## Toxoplasma gondii TGGT1_255420 – Immune mapped protein 2 N-terminal domain-containing protein

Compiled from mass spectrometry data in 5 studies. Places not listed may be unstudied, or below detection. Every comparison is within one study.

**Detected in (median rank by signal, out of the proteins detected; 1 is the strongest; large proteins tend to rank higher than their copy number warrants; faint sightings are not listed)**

  tachyzoites | no. 450 of 4400 (3 studies, 420 to 500)
  cultured cells | no. 480 of 2600 (1 study)

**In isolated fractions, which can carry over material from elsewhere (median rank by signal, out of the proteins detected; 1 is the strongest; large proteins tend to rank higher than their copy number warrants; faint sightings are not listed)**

  tachyzoites, secreted proteins | no. 120 of 610 (1 study)